rho5, GTP-binding protein rho5, Schizosaccharomyces pombe [Q9HE04]

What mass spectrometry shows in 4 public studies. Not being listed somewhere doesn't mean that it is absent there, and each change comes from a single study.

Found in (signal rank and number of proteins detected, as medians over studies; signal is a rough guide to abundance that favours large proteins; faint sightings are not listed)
cultured cells — rank 790 of 3600 (1 study)

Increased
fission yeast p41-nmt1:slp1 cells grown in EMM | thiamine (5 h, slp1 repression) vs 0 h | quantified only in 5 h thiamine (n=4)
fission yeast p41-nmt1:slp1 cells grown in EMM | thiamine (6 h, slp1 repression) vs 0 h | quantified only in 6 h thiamine (n=4)
Schizosaccharomyces pombe whole-cell lysates | phosphate-free medium for 4 h vs before starvation | 2.6×
Schizosaccharomyces pombe whole-cell lysates | phosphate-free medium for 8 h vs before starvation | 5.3×
Schizosaccharomyces pombe whole-cell lysates | phosphate-free medium for 12 h vs before starvation | 5.9×
Schizosaccharomyces pombe whole-cell lysates | phosphate-free medium for 24 h vs before starvation | 6.4×
culture medium of Schizosaccharomyces pombe cells grown in defined synthetic medium for 12 h | phosphate starvation for 12 h vs phosphate-replete medium | 4.9× (n=3)